RARS2 Probable arginine--tRNA ligase, mitochondrial in Sus scrofa

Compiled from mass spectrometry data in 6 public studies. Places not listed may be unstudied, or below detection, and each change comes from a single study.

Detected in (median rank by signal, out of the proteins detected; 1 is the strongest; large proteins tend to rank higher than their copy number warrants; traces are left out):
* granulosa cells	#680 of 3100 (1 study)
* anterior pituitary cells	#1000 of 6400 (1 study)
* pancreatic ductal organoids	#2700 of 8300 (1 study)
* left atrium	#3500 of 5200 (1 study)
* pancreas	#3900 of 6000 (1 study)
* lung	#4200 of 6100 (1 study)